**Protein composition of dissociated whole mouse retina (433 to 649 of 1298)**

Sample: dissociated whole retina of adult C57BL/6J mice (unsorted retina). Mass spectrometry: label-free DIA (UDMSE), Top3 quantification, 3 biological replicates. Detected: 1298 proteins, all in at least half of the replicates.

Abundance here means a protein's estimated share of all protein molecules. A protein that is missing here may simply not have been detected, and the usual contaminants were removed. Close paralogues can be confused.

433. Slmap (Sarcolemmal membrane-associated protein); 0.065%
434. Crmp1 (Dihydropyrimidinase-related protein 1); 0.064%
435. Dhx15 (ATP-dependent RNA helicase DHX15); 0.064%
436. Thrap3 (Thyroid hormone receptor-associated protein 3); 0.064%
437. Rpn1 (Dolichyl-diphosphooligosaccharide--protein glycosyltransferase subunit 1); 0.063%
438. Rpl11 (Large ribosomal subunit protein uL5); 0.063%
439. Atp5f1c (ATP synthase F(1) complex subunit gamma, mitochondrial); 0.063%
440. Xpo1 (Exportin-1); 0.063%
441. Elovl4 (Very long chain fatty acid elongase 4); 0.063%
442. Npepps (Puromycin-sensitive aminopeptidase); 0.063%
443. Mapk1 (Mitogen-activated protein kinase 1); 0.063%
444. Srsf7 (Serine/arginine-rich splicing factor 7); 0.063%
445. Luc7l3 (Luc7-like protein 3); 0.062%
446. Iars2 (Isoleucine--tRNA ligase, mitochondrial); 0.062%
447. Alg10b (Dol-P-Glc:Glc(2)Man(9)GlcNAc(2)-PP-Dol alpha-1,2-glucosyltransferase); 0.062%
448. Rps14 (Small ribosomal subunit protein uS11); 0.062%
449. Ago2 (Protein argonaute-2); 0.062%
450. Slc1a2 (Excitatory amino acid transporter 2); 0.062%
451. Dynll1 (Dynein light chain 1, cytoplasmic); 0.062%
452. Mpp2 (MAGUK p55 subfamily member 2); 0.061%
453. Pdc (Phosducin); 0.061%
454. Pdxk (Pyridoxal kinase); 0.061%
455. Bcap31 (B-cell receptor-associated protein 31); 0.061%
456. Tlcd3b (Ceramide synthase); 0.061%
457. Psmd6 (26S proteasome non-ATPase regulatory subunit 6); 0.061%
458. Cbx3 (Chromobox protein homolog 3); 0.061%
459. Elmod2 (ELMO domain-containing protein 2); 0.061%
460. Tmem33 (Transmembrane protein 33); 0.061%
461. Sf3a1 (Splicing factor 3A subunit 1); 0.06%
462. Atp6v1c1 (V-type proton ATPase subunit C 1); 0.06%
463. Ddx1 (ATP-dependent RNA helicase DDX1); 0.06%
464. Rars1 (Arginine--tRNA ligase, cytoplasmic); 0.06%
465. Atp6v1b2 (V-type proton ATPase subunit B, brain isoform); 0.06%
466. Ube2n (Ubiquitin-conjugating enzyme E2 N); 0.06%
467. Timm44 (Mitochondrial import inner membrane translocase subunit TIM44); 0.06%
468. Hdgf (Hepatoma-derived growth factor); 0.06%
469. Ndufa7 (NADH dehydrogenase [ubiquinone] 1 alpha subcomplex subunit 7); 0.06%
470. Srsf5 (Serine/arginine-rich splicing factor 5); 0.06%
471. Psmd7 (26S proteasome non-ATPase regulatory subunit 7); 0.06%
472. Copa (Coatomer subunit alpha); 0.059%
473. Lmna (Prelamin-A/C); 0.059%
474. Prpf19 (Pre-mRNA-processing factor 19); 0.059%
475. Rps19 (Small ribosomal subunit protein eS19); 0.059%
476. Uba3 (NEDD8-activating enzyme E1 catalytic subunit); 0.059%
477. Smc3 (Structural maintenance of chromosomes protein 3); 0.059%
478. Cox7c (Cytochrome c oxidase subunit 7C, mitochondrial); 0.059%
479. Hibadh (3-hydroxyisobutyrate dehydrogenase, mitochondrial); 0.058%
480. Ssr3 (Translocon-associated protein subunit gamma); 0.058%
481. Rps10 (Small ribosomal subunit protein eS10); 0.058%
482. Rps4x (Small ribosomal subunit protein eS4); 0.057%
483. Ormdl3 (ORM1-like protein 3); 0.057%
484. Rpl7a (Large ribosomal subunit protein eL8); 0.057%
485. Srrt (Serrate RNA effector molecule homolog); 0.057%
486. Eif4a3 (Eukaryotic initiation factor 4A-III); 0.057%
487. Fbl (rRNA 2'-O-methyltransferase fibrillarin); 0.057%
488. Spcs1 (Signal peptidase complex subunit 1); 0.057%
489. Ppp1cb (Serine/threonine-protein phosphatase PP1-beta catalytic subunit); 0.057%
490. Ppib (Peptidyl-prolyl cis-trans isomerase B); 0.056%
491. Basp1 (Brain acid soluble protein 1); 0.056%
492. Slc1a3 (Excitatory amino acid transporter 1); 0.056%
493. Csnk2a1 (Casein kinase II subunit alpha); 0.055%
494. Ppp1cc (Serine/threonine-protein phosphatase PP1-gamma catalytic subunit); 0.055%
495. Rpl15 (Large ribosomal subunit protein eL15); 0.055%
496. Uba2 (SUMO-activating enzyme subunit 2); 0.055%
497. Ndufa10 (NADH dehydrogenase [ubiquinone] 1 alpha subcomplex subunit 10, mitochondrial); 0.055%
498. Uqcrc2 (Cytochrome b-c1 complex subunit 2, mitochondrial); 0.055%
499. Rbm25 (RNA-binding protein 25); 0.055%
500. Ogdh (2-oxoglutarate dehydrogenase complex component E1); 0.055%
501. Api5 (Apoptosis inhibitor 5); 0.055%
502. Pds5b (Sister chromatid cohesion protein PDS5 homolog B); 0.055%
503. Ganab (Neutral alpha-glucosidase AB); 0.054%
504. Mtch2 (Mitochondrial carrier homolog 2); 0.054%
505. Ndufs1 (NADH-ubiquinone oxidoreductase 75 kDa subunit, mitochondrial); 0.054%
506. Map1lc3b (Microtubule-associated protein 1 light chain 3 beta); 0.054%
507. Rab2b (Ras-related protein Rab-2B); 0.054%
508. Atp6v1h (V-type proton ATPase subunit H); 0.054%
509. Tubb4a (Tubulin beta-4A chain); 0.053%
510. Mtnd4 (NADH-ubiquinone oxidoreductase chain 4); 0.053%
511. Gpm6b (Neuronal membrane glycoprotein M6-b); 0.053%
512. Anxa5 (Annexin A5); 0.053%
513. Ptbp2 (Polypyrimidine tract-binding protein 2); 0.053%
514. Atp6ap2 (Renin receptor); 0.053%
515. Arpc4 (Actin-related protein 2/3 complex subunit 4); 0.053%
516. Top1 (DNA topoisomerase 1); 0.053%
517. Lmnb2 (Lamin-B2); 0.053%
518. Lancl2 (LanC-like protein 2); 0.053%
519. Prkaca (cAMP-dependent protein kinase catalytic subunit alpha); 0.053%
520. Cyb5r3 (NADH-cytochrome b5 reductase 3); 0.053%
521. Supt16h (FACT complex subunit SPT16); 0.053%
522. Pacsin1 (Protein kinase C and casein kinase substrate in neurons protein 1); 0.053%
523. Edf1 (Endothelial differentiation-related factor 1); 0.052%
524. Rpl6 (Large ribosomal subunit protein eL6); 0.052%
525. Ewsr1 (RNA-binding protein EWS); 0.052%
526. Rps9 (Small ribosomal subunit protein uS4); 0.052%
527. Uqcrc1 (Cytochrome b-c1 complex subunit 1, mitochondrial); 0.052%
528. Oard1 (ADP-ribose glycohydrolase OARD1); 0.052%
529. Rbmxl1 (RNA binding motif protein, X-linked-like-1); 0.052%
530. Gnai2 (Guanine nucleotide-binding protein G(i) subunit alpha-2); 0.052%
531. Cul3 (Cullin-3); 0.052%
532. Rab7a (Ras-related protein Rab-7a); 0.052%
533. Raly (RNA-binding protein Raly); 0.052%
534. Anp32b (Acidic leucine-rich nuclear phosphoprotein 32 family member B); 0.052%
535. Psmb2 (Proteasome subunit beta type-2); 0.052%
536. Rps13 (Small ribosomal subunit protein uS15); 0.051%
537. Stx1b (Syntaxin-1B); 0.051%
538. Kpnb1 (Importin subunit beta-1); 0.051%
539. Ndufa11 (NADH dehydrogenase [ubiquinone] 1 alpha subcomplex subunit 11); 0.051%
540. Ppp2r1a (Serine/threonine-protein phosphatase 2A 65 kDa regulatory subunit A alpha isoform); 0.051%
541. Gnas (Guanine nucleotide-binding protein G(s) subunit alpha isoforms XLas); 0.051%
542. Rps18 (Small ribosomal subunit protein uS13); 0.051%
543. Hmgn2 (Non-histone chromosomal protein HMG-17); 0.05%
544. Copb1 (Coatomer subunit beta); 0.05%
545. Naca (Nascent polypeptide-associated complex subunit alpha, muscle-specific form); 0.05%
546. Ndufa12 (NADH dehydrogenase [ubiquinone] 1 alpha subcomplex subunit 12); 0.05%
547. Ndufs8 (NADH dehydrogenase [ubiquinone] iron-sulfur protein 8, mitochondrial); 0.05%
548. Rpl18 (Large ribosomal subunit protein eL18); 0.05%
549. Gucy2e (Retinal guanylyl cyclase 1); 0.05%
550. Tubb6 (Tubulin beta-6 chain); 0.05%
551. Sh3gl2 (Endophilin-A1); 0.05%
552. Ap3d1 (AP-3 complex subunit delta-1); 0.049%
553. Srprb (Signal recognition particle receptor subunit beta); 0.049%
554. Cct8 (T-complex protein 1 subunit theta); 0.049%
555. Mgst3 (Glutathione S-transferase 3, mitochondrial); 0.049%
556. Gtf2i (General transcription factor II-I); 0.049%
557. Eci1 (Enoyl-CoA delta isomerase 1, mitochondrial); 0.049%
558. Idh1 (Isocitrate dehydrogenase [NADP] cytoplasmic); 0.049%
559. S100a14 (Protein S100-A14); 0.049%
560. Ap2a1 (AP-2 complex subunit alpha-1); 0.048%
561. Hspa4 (Heat shock 70 kDa protein 4); 0.048%
562. Tcea1 (Transcription elongation factor A protein 1); 0.048%
563. Cend1 (Cell cycle exit and neuronal differentiation protein 1); 0.048%
564. Ap2m1 (AP-2 complex subunit mu); 0.048%
565. Eif4a1 (Eukaryotic initiation factor 4A-I); 0.048%
566. Prkca (Protein kinase C alpha type); 0.048%
567. Hsd17b12 (Very-long-chain 3-oxoacyl-CoA reductase); 0.048%
568. Gstm1 (Glutathione S-transferase Mu 1); 0.048%
569. Rps5 (Small ribosomal subunit protein uS7); 0.048%
570. Atp4a (Potassium-transporting ATPase alpha chain 1); 0.048%
571. Tulp1 (Tubby-related protein 1); 0.048%
572. Ppa2 (Inorganic pyrophosphatase 2, mitochondrial); 0.048%
573. Rpl23a (Large ribosomal subunit protein uL23); 0.048%
574. Pcyox1 (Prenylcysteine oxidase 1); 0.047%
575. Ebp (3-beta-hydroxysteroid-Delta(8),Delta(7)-isomerase); 0.047%
576. Hmgb3 (High mobility group protein B3); 0.047%
577. U2surp (U2 snRNP-associated SURP motif-containing protein); 0.047%
578. Pcid2 (PCI domain-containing protein 2); 0.047%
579. Acadl (Long-chain specific acyl-CoA dehydrogenase, mitochondrial); 0.047%
580. Rnmt (mRNA cap guanine-N(7) methyltransferase); 0.047%
581. Gngt1 (Guanine nucleotide-binding protein G(T) subunit gamma-T1); 0.046%
582. Eif3c (Eukaryotic translation initiation factor 3 subunit C); 0.046%
583. Rps11 (Small ribosomal subunit protein uS17); 0.046%
584. Blmh (Bleomycin hydrolase); 0.046%
585. Rps6 (Small ribosomal subunit protein eS6); 0.046%
586. Pgrmc2 (Membrane-associated progesterone receptor component 2); 0.046%
587. Marchf5 (E3 ubiquitin-protein ligase MARCHF5); 0.046%
588. Epb41l3 (Band 4.1-like protein 3); 0.046%
589. Cmas (N-acylneuraminate cytidylyltransferase); 0.046%
590. Stag1 (Cohesin subunit SA-1); 0.046%
591. Ppp2r5e (Serine/threonine-protein phosphatase 2A 56 kDa regulatory subunit epsilon isoform); 0.046%
592. Atf1 (Cyclic AMP-dependent transcription factor ATF-1); 0.046%
593. Psma1 (Proteasome subunit alpha type-1); 0.045%
594. Ndufs7 (NADH dehydrogenase [ubiquinone] iron-sulfur protein 7, mitochondrial); 0.045%
595. Prdx5 (Peroxiredoxin-5, mitochondrial); 0.045%
596. Rpl4 (Large ribosomal subunit protein uL4); 0.045%
597. Rpl10a (Large ribosomal subunit protein uL1); 0.045%
598. Eif4a2 (Eukaryotic initiation factor 4A-II); 0.045%
599. Ptpa (Serine/threonine-protein phosphatase 2A activator); 0.045%
600. Ptges3 (Prostaglandin E synthase 3); 0.045%
601. Erlin2 (Erlin-2); 0.045%
602. Praf2 (PRA1 family protein 2); 0.045%
603. Sar1a (Small COPII coat GTPase SAR1A); 0.045%
604. Tusc3 (Dolichyl-diphosphooligosaccharide--protein glycosyltransferase subunit TUSC3); 0.045%
605. Hyou1 (Hypoxia up-regulated protein 1); 0.045%
606. Rab5a (Ras-related protein Rab-5A); 0.045%
607. Glud1 (Glutamate dehydrogenase 1, mitochondrial); 0.044%
608. Impdh1 (Inosine-5'-monophosphate dehydrogenase 1); 0.044%
609. Arl1 (ADP-ribosylation factor-like protein 1); 0.044%
610. Psmc5 (26S proteasome regulatory subunit 8); 0.044%
611. Icmt (Protein-S-isoprenylcysteine O-methyltransferase); 0.044%
612. Atp6v1d (V-type proton ATPase subunit D); 0.044%
613. Khdrbs3 (KH domain-containing, RNA-binding, signal transduction-associated protein 3); 0.044%
614. Rab30 (Ras-related protein Rab-30); 0.044%
615. Slc12a4 (Solute carrier family 12 member 4); 0.044%
616. Rps16 (Small ribosomal subunit protein uS9); 0.044%
617. Cpt1a (Carnitine O-palmitoyltransferase 1, liver isoform); 0.044%
618. Rala (Ras-related protein Ral-A); 0.043%
619. Manf (Mesencephalic astrocyte-derived neurotrophic factor); 0.043%
620. Rnps1 (RNA-binding protein with serine-rich domain 1); 0.043%
621. Rtcb (RNA-splicing ligase RtcB homolog); 0.043%
622. Pdxp (Chronophin); 0.043%
623. Guca1b (Guanylyl cyclase-activating protein 2); 0.043%
624. Hspa1l (Heat shock 70 kDa protein 1-like); 0.043%
625. Acad9 (Complex I assembly factor ACAD9, mitochondrial); 0.043%
626. Tmem65 (Transmembrane protein 65); 0.043%
627. Stt3b (Dolichyl-diphosphooligosaccharide--protein glycosyltransferase subunit STT3B); 0.043%
628. Ppa1 (Inorganic pyrophosphatase); 0.043%
629. RTRAF (RNA transcription, translation and transport factor protein); 0.042%
630. Ruvbl2 (RuvB-like 2); 0.042%
631. Arl6ip1 (ADP-ribosylation factor-like protein 6-interacting protein 1); 0.042%
632. Psma4 (Proteasome subunit alpha type-4); 0.042%
633. S100a16 (Protein S100-A16); 0.042%
634. Asph (Aspartyl/asparaginyl beta-hydroxylase); 0.042%
635. Pgm2l1 (Glucose 1,6-bisphosphate synthase); 0.042%
636. Gpr37 (Prosaposin receptor GPR37); 0.041%
637. Tmem201 (Transmembrane protein 201); 0.041%
638. Rab8a (Ras-related protein Rab-8A); 0.041%
639. Chd4 (Chromodomain-helicase-DNA-binding protein 4); 0.041%
640. Srsf3 (Serine/arginine-rich splicing factor 3); 0.041%
641. Cfl1 (Cofilin-1); 0.041%
642. Pdia4 (Protein disulfide-isomerase A4); 0.041%
643. Sigmar1 (Sigma non-opioid intracellular receptor 1); 0.041%
644. Rad21 (Double-strand-break repair protein rad21 homolog); 0.041%
645. Nptn (Neuroplastin); 0.04%
646. Kcnb1 (Potassium voltage-gated channel subfamily B member 1); 0.04%
647. Prkacb (cAMP-dependent protein kinase catalytic subunit beta); 0.04%
648. Afg2a (ATPase family gene 2 protein homolog A); 0.04%
649. Ssrp1 (FACT complex subunit SSRP1); 0.04%